Lysosome immunoprecipitation versus untagged background in mouse Neuro-2a cells without human APOE (1 to 211 of 634)

Lysosomes were rapidly captured from homogenized mouse Neuro-2a neuroblastoma cells with anti-HA magnetic beads, using cells that express the HA-tagged lysosomal membrane protein TMEM192-3xHA. Cells lacking the tag were processed the same way to reveal proteins that stick to the beads nonspecifically. These cells carry no human APOE transgene, although mouse Apoe is intact.

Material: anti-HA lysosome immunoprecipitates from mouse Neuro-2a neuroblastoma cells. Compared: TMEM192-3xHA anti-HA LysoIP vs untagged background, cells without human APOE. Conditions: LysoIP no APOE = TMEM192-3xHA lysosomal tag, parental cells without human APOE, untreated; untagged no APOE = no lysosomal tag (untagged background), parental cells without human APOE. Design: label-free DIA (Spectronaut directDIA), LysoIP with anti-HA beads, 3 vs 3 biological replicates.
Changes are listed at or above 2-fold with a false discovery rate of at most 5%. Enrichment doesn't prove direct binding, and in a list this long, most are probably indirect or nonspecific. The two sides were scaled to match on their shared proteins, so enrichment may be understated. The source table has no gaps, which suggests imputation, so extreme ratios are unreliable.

Of 3814 proteins compared, 634 were enriched.

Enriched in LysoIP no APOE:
gene,accession,protein_name,factor,same_direction_in,q
Rhbdf1,Q6PIX5,Inactive rhomboid protein 1,44000-fold,3/3,8e-05
Slc38a7,Q8BWH0,Sodium-coupled neutral amino acid transporter 7,30000-fold,3/3,0.01
Cln3,Q61124,Battenin,23000-fold,3/3,0.0001
Slc26a11,Q80ZD3,Sodium-independent sulfate anion transporter,20000-fold,3/3,0.0001
Rragb,Q6NTA4,Ras-related GTP-binding protein B,17000-fold,3/3,0.0001
Cd1d1,P11609,Antigen-presenting glycoprotein CD1d1,14000-fold,3/3,0.0001
Abracl,Q4KML4,Costars family protein ABRACL,13000-fold,3/3,0.001
Stard3nl,Q9DCI3,STARD3 N-terminal-like protein,13000-fold,3/3,0.01
Serinc3,Q9QZI9,Serine incorporator 3,8300-fold,3/3,0.0001
Lipa,Q9Z0M5,Lysosomal acid lipase/cholesteryl ester hydrolase,8200-fold,3/3,0.01
Akt1s1,Q9D1F4,Proline-rich AKT1 substrate 1,6700-fold,3/3,0.009
Ppp1r14b,Q62084,Protein phosphatase 1 regulatory subunit 14B,6000-fold,3/3,0.0006
Ifi30,Q9ESY9,Gamma-interferon-inducible lysosomal thiol reductase,5700-fold,3/3,0.01
Vps37b,Q8R0J7,Vacuolar protein sorting-associated protein 37B,4600-fold,3/3,0.0002
Ltbr,P50284,Tumor necrosis factor receptor superfamily member 3,4500-fold,3/3,0.0003
Ppp5c,Q60676,Serine/threonine-protein phosphatase 5,3600-fold,3/3,0.002
Bri3,P28662,Membrane protein BRI3,3200-fold,3/3,0.02
Pld1,Q9Z280,Phospholipase D1,3100-fold,3/3,0.02
Spred1,Q924S8,"Sprouty-related, EVH1 domain-containing protein 1",2000-fold,3/3,0.008
Mvb12b,Q6KAU4,Multivesicular body subunit 12B,1900-fold,3/3,0.0004
Grk2,Q99MK8,Beta-adrenergic receptor kinase 1,1700-fold,3/3,0.03
Tmem175,Q9CXY1,Endosomal/lysosomal proton channel TMEM175,1400-fold,3/3,0.02
Abhd17b,Q7M759,Alpha/beta hydrolase domain-containing protein 17B,1200-fold,3/3,0.05
Rps6kc1,Q8BLK9,Ribosomal protein S6 kinase delta-1,1200-fold,3/3,0.03
Kptn,Q8VCX6,KICSTOR complex protein kaptin,1200-fold,3/3,0.02
Clcn3,P51791,H(+)/Cl(-) exchange transporter 3,900-fold,3/3,0.04
Wbp1l,Q8BGW2,WW domain binding protein 1-like,790-fold,3/3,0.0006
Rbsn,Q80Y56,Rabenosyn-5,750-fold,3/3,0.0008
Esd,Q9R0P3,S-formylglutathione hydrolase,750-fold,3/3,0.04
Nedd8,P29595,Ubiquitin-like protein NEDD8,730-fold,3/3,0.05
Gfus,P23591,GDP-L-fucose synthase,680-fold,3/3,0.04
Tacc2,Q9JJG0,Transforming acidic coiled-coil-containing protein 2,640-fold,3/3,0.02
Naga,Q9QWR8,Alpha-N-acetylgalactosaminidase,360-fold,3/3,8e-05
Slc36a1,Q8K4D3,Proton-coupled amino acid transporter 1,340-fold,3/3,0.02
Ptgfrn,Q9WV91,Prostaglandin F2 receptor negative regulator,330-fold,3/3,0.04
Epdr1,Q99M71,Mammalian ependymin-related protein 1,280-fold,3/3,0.0002
Bloc1s1,O55102,Biogenesis of lysosome-related organelles complex 1 subunit 1,160-fold,3/3,0.002
Slc38a9,Q8BGD6,Neutral amino acid transporter 9,150-fold,3/3,0.002
Ube3a,O08759,Ubiquitin-protein ligase E3A,150-fold,3/3,0.04
Slc2a6,Q3UDF0,"Solute carrier family 2, facilitated glucose transporter member 6",140-fold,3/3,7e-05
Creg1,O88668,Protein CREG1,120-fold,3/3,0.0006
Slc17a5,Q8BN82,Sialin,120-fold,3/3,0.02
Trim14,Q8BVW3,Tripartite motif-containing protein 14,120-fold,3/3,0.03
Spns1,Q8R0G7,Protein spinster homolog 1,120-fold,3/3,0.0006
Uchl3,Q9JKB1,Ubiquitin carboxyl-terminal hydrolase isozyme L3,120-fold,3/3,0.02
Gla,P51569,Alpha-galactosidase A,120-fold,3/3,0.0001
Slc15a4,Q91W98,Solute carrier family 15 member 4,110-fold,3/3,7e-05
Cnr1,P47746,Cannabinoid receptor 1,110-fold,3/3,0.03
Glb1,P23780,Beta-galactosidase,100-fold,3/3,0.0001
Htr3a,P23979,5-hydroxytryptamine receptor 3A,100-fold,3/3,0.002
Nhlrc3,Q8CCH2,NHL repeat-containing protein 3,86-fold,3/3,0.0004
Kxd1,Q80XH1,KxDL motif-containing protein 1,84-fold,3/3,0.0003
Scarb2,O35114,Lysosome membrane protein 2,78-fold,3/3,7e-05
Tpbg,Q9Z0L0,Trophoblast glycoprotein,77-fold,3/3,0.002
Brox,Q8K2Q7,BRO1 domain-containing protein BROX,74-fold,3/3,0.04
Sema6a,O35464,Semaphorin-6A,70-fold,3/3,0.05
Gns,Q8BFR4,N-acetylglucosamine-6-sulfatase,69-fold,3/3,7e-05
Hexa,P29416,Beta-hexosaminidase subunit alpha,67-fold,3/3,0.0002
Clcn7,O70496,H(+)/Cl(-) exchange transporter 7,65-fold,3/3,0.0006
Ttyh3,Q6P5F7,Protein tweety homolog 3,64-fold,3/3,7e-05
Ppt2,O35448,Lysosomal thioesterase PPT2,62-fold,3/3,0.0001
Lamtor3,O88653,Ragulator complex protein LAMTOR3,61-fold,3/3,0.0001
Gaa,P70699,Lysosomal alpha-glucosidase,57-fold,3/3,7e-05
Plbd2,Q3TCN2,Putative phospholipase B-like 2,55-fold,3/3,0.0001
Ftl1,P29391,Ferritin light chain 1,55-fold,3/3,7e-05
Shc1,P98083,SHC-transforming protein 1,53-fold,3/3,0.009
Gusb,P12265,Beta-glucuronidase,53-fold,3/3,0.0002
Lgals3bp,Q07797,Galectin-3-binding protein,53-fold,3/3,0.0001
Abcb6,Q9DC29,ATP-binding cassette sub-family B member 6,53-fold,3/3,0.0002
Lamtor1,Q9CQ22,Ragulator complex protein LAMTOR1,53-fold,3/3,7e-05
Pafah1b2,Q61206,Platelet-activating factor acetylhydrolase IB subunit alpha2,52-fold,3/3,0.02
Slc35f6,Q8VE96,Solute carrier family 35 member F6,52-fold,3/3,0.01
Gba1,P17439,Lysosomal acid glucosylceramidase,52-fold,3/3,7e-05
Fth1,P09528,Ferritin heavy chain,51-fold,3/3,7e-05
Acot7,Q91V12,Cytosolic acyl coenzyme A thioester hydrolase,49-fold,3/3,0.006
Lamtor4,Q8CF66,Ragulator complex protein LAMTOR4,49-fold,3/3,0.0001
Stk11ip,Q3TAA7,Serine/threonine-protein kinase 11-interacting protein,46-fold,3/3,0.0001
Gabarap,Q9DCD6,Gamma-aminobutyric acid receptor-associated protein,46-fold,3/3,0.01
Prcp,Q7TMR0,Lysosomal Pro-X carboxypeptidase,45-fold,3/3,0.04
Hexb,P20060,Beta-hexosaminidase subunit beta,44-fold,3/3,0.0002
Pip4p1,Q3TWL2,"Type 1 phosphatidylinositol 4,5-bisphosphate 4-phosphatase",42-fold,3/3,0.005
Plekhb2,Q9QZC7,Pleckstrin homology domain-containing family B member 2,42-fold,3/3,0.001
Ptpra,P18052,Receptor-type tyrosine-protein phosphatase alpha,42-fold,3/3,0.0007
Gabarapl2,P60521,Gamma-aminobutyric acid receptor-associated protein-like 2,41-fold,3/3,0.0002
FRRS1,Q8K385,Ferric-chelate reductase 1,41-fold,3/3,0.0001
Ostm1,Q8BGT0,Osteopetrosis-associated transmembrane protein 1,40-fold,3/3,0.01
Lamtor2,Q9JHS3,Ragulator complex protein LAMTOR2,40-fold,3/3,0.0002
Lgals8,Q9JL15,Galectin-8,40-fold,3/3,0.007
Borcs5,Q9D920,BLOC-1-related complex subunit 5,38-fold,3/3,0.0002
Arl8b,Q9CQW2,ADP-ribosylation factor-like protein 8B,38-fold,3/3,0.0001
Tspan7,Q62283,Tetraspanin-7,38-fold,3/3,0.004
Rnaset2a/Rnaset2b,C0HKG5,Ribonuclease T2-A,38-fold,3/3,0.003
Enpp4,Q8BTJ4,Bis(5'-adenosyl)-triphosphatase enpp4,37-fold,3/3,0.0003
Lrp6,O88572,Low-density lipoprotein receptor-related protein 6,36-fold,3/3,0.002
Tpp1,O89023,Tripeptidyl-peptidase 1,36-fold,3/3,0.0001
Pld3,O35405,5'-3' exonuclease PLD3,35-fold,3/3,9e-05
Tspan3,Q9QY33,Tetraspanin-3,34-fold,3/3,7e-05
Npc1,O35604,NPC intracellular cholesterol transporter 1,34-fold,3/3,8e-05
Tollip,Q9QZ06,Toll-interacting protein,34-fold,3/3,7e-05
Neu1,O35657,Sialidase-1,34-fold,3/3,0.007
Scpep1,Q920A5,Retinoid-inducible serine carboxypeptidase,33-fold,3/3,0.0002
Rragc,Q99K70,Ras-related GTP-binding protein C,33-fold,3/3,0.0009
Asah1,Q9WV54,Acid ceramidase,32-fold,3/3,0.0001
Slc29a3,Q99P65,Equilibrative nucleoside transporter 3,32-fold,3/3,0.001
Nutf2,P61971,Nuclear transport factor 2,32-fold,3/3,0.0003
Fuca1,Q99LJ1,Tissue alpha-L-fucosidase,31-fold,3/3,0.005
Arl8a,Q8VEH3,ADP-ribosylation factor-like protein 8A,31-fold,3/3,7e-05
Galns,Q571E4,N-acetylgalactosamine-6-sulfatase,30-fold,3/3,0.0006
Ppt1,O88531,Palmitoyl-protein thioesterase 1,30-fold,3/3,0.02
Becn1,O88597,Beclin-1,29-fold,3/3,0.0003
Snx11,Q91WL6,Sorting nexin-11,29-fold,3/3,0.02
Dpp7,Q9ET22,Dipeptidyl peptidase 2,29-fold,3/3,0.0003
Rundc3b,Q6PDC0,RUN domain-containing protein 3B,28-fold,3/3,0.0007
Mreg,Q6NVG5,Melanoregulin,28-fold,3/3,0.003
Got1,P05201,"Aspartate aminotransferase, cytoplasmic",28-fold,3/3,0.002
F2r,P30558,Proteinase-activated receptor 1,27-fold,3/3,0.0008
P2rx4,Q9JJX6,P2X purinoceptor 4,27-fold,3/3,0.002
Npc2,Q9Z0J0,NPC intracellular cholesterol transporter 2,27-fold,3/3,0.0003
Borcs8,Q9D6Y4,BLOC-1-related complex subunit 8,27-fold,3/3,0.0004
Sppl2a,Q9JJF9,Signal peptide peptidase-like 2A,27-fold,3/3,0.0002
Lamp1,P11438,Lysosome-associated membrane glycoprotein 1,27-fold,3/3,7e-05
Sdcbp,O08992,Syntenin-1,26-fold,3/3,0.0002
Tmem59,Q9QY73,Transmembrane protein 59,26-fold,3/3,0.0004
Ctsd,P18242,Cathepsin D,26-fold,3/3,0.0002
Psen2,Q61144,Presenilin-2,25-fold,3/3,0.001
Scarb1,Q61009,Scavenger receptor class B member 1,25-fold,3/3,0.0002
Grn,P28798,Progranulin,25-fold,3/3,0.0003
Lrig2,Q52KR2,Leucine-rich repeats and immunoglobulin-like domains protein 2,24-fold,3/3,0.04
Vps16,Q920Q4,Vacuolar protein sorting-associated protein 16 homolog,24-fold,3/3,0.002
Cd63,P41731,CD63 antigen,24-fold,3/3,0.0001
Lamp2,P17047,Lysosome-associated membrane glycoprotein 2,24-fold,3/3,0.0001
Iqgap2,Q3UQ44,Ras GTPase-activating-like protein IQGAP2,24-fold,3/3,0.04
Ptgr3,Q8BGC4,Prostaglandin reductase-3,24-fold,3/3,0.0005
Sema4b,Q62179,Semaphorin-4B,24-fold,3/3,0.0001
Ctsa,P16675,Lysosomal protective protein,24-fold,3/3,0.0004
Ctsz,Q9WUU7,Cathepsin Z,24-fold,3/3,0.0002
Rundc3a,O08576,RUN domain-containing protein 3A,23-fold,3/3,0.02
Tmem176b,Q9R1Q6,Transmembrane protein 176B,23-fold,3/3,0.0001
Mcoln1,Q99J21,Mucolipin-1,23-fold,3/3,0.0006
Tanc1,Q0VGY8,Protein TANC1,23-fold,3/3,0.003
Psap,Q61207,Prosaposin,22-fold,3/3,0.0002
Acp2,P24638,Lysosomal acid phosphatase,22-fold,3/3,0.0003
Pcbd1,P61458,Pterin-4-alpha-carbinolamine dehydratase,22-fold,3/3,0.008
Pip4p2,Q9CZX7,"Type 2 phosphatidylinositol 4,5-bisphosphate 4-phosphatase",22-fold,3/3,0.004
Ctsb,P10605,Cathepsin B,21-fold,3/3,0.0004
Tmem106b,Q80X71,Transmembrane protein 106B,21-fold,3/3,7e-05
Cln5,Q3UMW8,Bis(monoacylglycero)phosphate synthase CLN5,20-fold,3/3,0.003
Lamtor5,Q9D1L9,Ragulator complex protein LAMTOR5,20-fold,3/3,0.0007
Tom1l2,Q5SRX1,TOM1-like protein 2,20-fold,3/3,7e-05
Laptm4a,Q60961,Lysosomal-associated transmembrane protein 4A,20-fold,3/3,0.01
Atp6v1h,Q8BVE3,V-type proton ATPase subunit H,19-fold,3/3,8e-05
Sppl2b,Q3TD49,Signal peptide peptidase-like 2B,19-fold,3/3,0.007
Atrn,Q9WU60,Attractin,19-fold,3/3,0.004
Man2b2,O54782,Epididymis-specific alpha-mannosidase,18-fold,3/3,0.002
Borcs6,Q9D6W8,BLOC-1-related complex subunit 6,18-fold,3/3,0.0006
Chmp3,Q9CQ10,Charged multivesicular body protein 3,18-fold,3/3,0.01
Sod1,P08228,Superoxide dismutase [Cu-Zn],18-fold,3/3,0.0002
Atraid,Q6PGD0,All-trans retinoic acid-induced differentiation factor,18-fold,3/3,0.002
Ccz1,Q8C1Y8,Vacuolar fusion protein CCZ1 homolog,18-fold,3/3,0.009
Grb2,Q60631,Growth factor receptor-bound protein 2,17-fold,3/3,0.0007
Atp6v1a,P50516,V-type proton ATPase catalytic subunit A,17-fold,3/3,0.0002
Plscr3,Q9JIZ9,Phospholipid scramblase 3,17-fold,3/3,0.0008
Ddt,O35215,D-dopachrome decarboxylase,17-fold,3/3,0.009
Snapin,Q9Z266,SNARE-associated protein Snapin,17-fold,3/3,0.0006
Flot1,O08917,Flotillin-1,17-fold,3/3,0.0001
Ndfip1,Q8R0W6,NEDD4 family-interacting protein 1,16-fold,3/3,0.003
Txndc17,Q9CQM5,Thioredoxin domain-containing protein 17,16-fold,3/3,0.03
Lgmn,O89017,Legumain,16-fold,3/3,0.0006
Ncstn,P57716,Nicastrin,16-fold,3/3,0.0001
Tpcn2,Q8BWC0,Two pore channel protein 2,16-fold,3/3,0.02
Tm7sf3,Q9CRG1,Transmembrane 7 superfamily member 3,16-fold,3/3,0.004
Stom,P54116,Stomatin,16-fold,3/3,0.0001
Pttg1ip,Q8R143,Pituitary tumor-transforming gene 1 protein-interacting protein,16-fold,3/3,0.03
Gabarapl1,Q8R3R8,Gamma-aminobutyric acid receptor-associated protein-like 1,15-fold,3/3,0.005
Cd81,P35762,CD81 antigen,14-fold,3/3,0.0008
Chmp4b,Q9D8B3,Charged multivesicular body protein 4b,14-fold,3/3,0.001
Tmem192,Q9CXT7,Transmembrane protein 192,14-fold,3/3,0.007
Pla2g15,Q8VEB4,Lysosomal phospholipase A and acyltransferase,14-fold,3/3,0.003
Pfkm,P47857,"ATP-dependent 6-phosphofructokinase, muscle type",14-fold,3/3,0.02
Bmpr1a,P36895,Bone morphogenetic protein receptor type-1A,14-fold,3/3,0.02
Lmbrd1,Q8K0B2,Lysosomal cobalamin transport escort protein LMBD1,14-fold,3/3,0.002
Abca3,Q8R420,Phospholipid-transporting ATPase ABCA3,13-fold,3/3,0.002
Vps11,Q91W86,Vacuolar protein sorting-associated protein 11 homolog,13-fold,3/3,0.002
Aga,Q64191,N(4)-(beta-N-acetylglucosaminyl)-L-asparaginase,13-fold,3/3,0.0004
Wdr91,Q7TMQ7,WD repeat-containing protein 91,13-fold,3/3,0.001
Wdr24,Q8CFJ9,GATOR2 complex protein WDR24,13-fold,3/3,0.003
Gdap2,Q9DBL2,Ganglioside-induced differentiation-associated protein 2,12-fold,3/3,0.01
Vps37c,Q8R105,Vacuolar protein sorting-associated protein 37C,12-fold,3/3,0.01
Flot2,Q60634,Flotillin-2,12-fold,3/3,0.0001
Tom1,O88746,Target of Myb1 membrane trafficking protein,12-fold,3/3,0.003
Slc38a2,Q8CFE6,Sodium-coupled neutral amino acid symporter 2,12-fold,3/3,0.007
Atp6v1f,Q9D1K2,V-type proton ATPase subunit F,12-fold,3/3,0.0005
Stard3,Q61542,StAR-related lipid transfer protein 3,12-fold,3/3,0.002
Fuca2,Q99KR8,Plasma alpha-L-fucosidase,12-fold,3/3,0.001
Borcs7,Q9CRC6,BLOC-1-related complex subunit 7,12-fold,3/3,0.002
Mxra8,Q9DBV4,Matrix remodeling-associated protein 8,12-fold,3/3,0.04
Akr1b1,P45376,Aldo-keto reductase family 1 member B1,12-fold,3/3,0.002
Gch1,Q05915,GTP cyclohydrolase 1,12-fold,3/3,0.004
Atp6v1c1,Q9Z1G3,V-type proton ATPase subunit C 1,11-fold,3/3,0.0005
Sez6l2,Q4V9Z5,Seizure 6-like protein 2,11-fold,3/3,0.0004
Vamp7,P70280,Vesicle-associated membrane protein 7,11-fold,3/3,0.0002
Psen1,P49769,Presenilin-1,11-fold,3/3,0.0009
Bpnt1,Q9Z0S1,"3'(2'),5'-bisphosphate nucleotidase 1",11-fold,3/3,0.002
Enpp5,Q9EQG7,Ectonucleotide pyrophosphatase/phosphodiesterase family member 5,11-fold,3/3,0.0006
Itm2c,Q91VK4,Integral membrane protein 2C,11-fold,3/3,0.002
Snx16,Q8C080,Sorting nexin-16,11-fold,3/3,0.0006
Atp6v1e1,P50518,V-type proton ATPase subunit E 1,11-fold,3/3,0.0004
Stam,P70297,Signal transducing adapter molecule 1,11-fold,3/3,0.0004
Tnfrsf1a,P25118,Tumor necrosis factor receptor superfamily member 1A,11-fold,3/3,0.03
Rnf13,O54965,E3 ubiquitin-protein ligase RNF13,11-fold,3/3,0.04
Naaa,Q9D7V9,N-acylethanolamine-hydrolyzing acid amidase,10-fold,3/3,0.001

The proteins most enriched over background are classic lysosomal residents and regulators: the amino acid transporter SLC38A7, battenin (CLN3), the proton channel TMEM175, the Cl-/H+ exchanger CLCN3, lysosomal acid lipase, tripeptidyl-peptidase 1 and the Rag GTPase RRAGB together with PRAS40 (Akt1s1) and kaptin of the nutrient-sensing machinery on the lysosome surface. ESCRT components (VPS37B, MVB12B) point to co-captured late endosomes and multivesicular bodies. Fold changes in the thousands reflect proteins that were essentially not detected in the untagged background, so their size is not a quantitative ratio.